== CE 22:6;O ==

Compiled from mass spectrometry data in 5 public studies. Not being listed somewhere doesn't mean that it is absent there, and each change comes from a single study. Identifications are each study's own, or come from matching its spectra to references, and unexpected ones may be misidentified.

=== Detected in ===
• blood plasma (Mus musculus): 2 studies
• blood plasma (Homo sapiens): 1 study
• HT-1080 cells (Homo sapiens): 1 study
• heart ventricle (Mus musculus): 1 study

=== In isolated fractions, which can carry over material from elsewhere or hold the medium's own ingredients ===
• kidney cortex, mitochondria (Rattus norvegicus): 1 study

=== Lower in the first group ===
• alkylglycerol diet vs standard chow, in non-transgenic mice [blood plasma of 26-week-old female mice]: 1.6× (n=11)
• streptozotocin-induced diabetes (16 weeks) vs non-diabetic vehicle [blood plasma of adult male FVB/NJ mice]: 2.2× (n=6)
• alkylglycerol diet vs standard chow, in non-transgenic mice [ventricles of 26-week-old male mice]: 2.1× (n=7)
• caPI3K transgene (homozygous) vs non-transgenic, females [ventricles of approximately 20-week-old female FVB/N mice]: 1.6× (n=12)